ddb1, DNA damage-binding protein 1 in Danio rerio

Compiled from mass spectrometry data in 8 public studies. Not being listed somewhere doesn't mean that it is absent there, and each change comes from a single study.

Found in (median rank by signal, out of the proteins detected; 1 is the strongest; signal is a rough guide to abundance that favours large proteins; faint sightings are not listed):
larva | rank 810 of 6000 (1 study)
sperm | rank 720 of 4700 (1 study)
gut | rank 330 of 480 (1 study)
PAC2 cells | rank 1400 of 6400 (1 study)
eye | rank 1100 of 2700 (1 study)
ventricle | rank 1500 of 5000 (1 study)
liver | rank 1600 of 5200 (1 study)
atrium | rank 1800 of 5300 (1 study)
larval trunk | rank 2600 of 5700 (1 study)